## CTHT_0012620 (Chitin biosynthesis protein) in Chaetomium thermophilum

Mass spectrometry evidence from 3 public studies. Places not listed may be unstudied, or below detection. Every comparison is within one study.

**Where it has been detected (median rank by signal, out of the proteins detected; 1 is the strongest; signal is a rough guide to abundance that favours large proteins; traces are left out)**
cultured cells; #1400 of 5000 (1 study)
mycelium; #1300 of 3700 (1 study)

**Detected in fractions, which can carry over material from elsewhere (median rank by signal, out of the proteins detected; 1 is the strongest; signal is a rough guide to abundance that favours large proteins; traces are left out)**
cultured cells, high-molecular-weight SEC fractions; #270 of 3000 (1 study)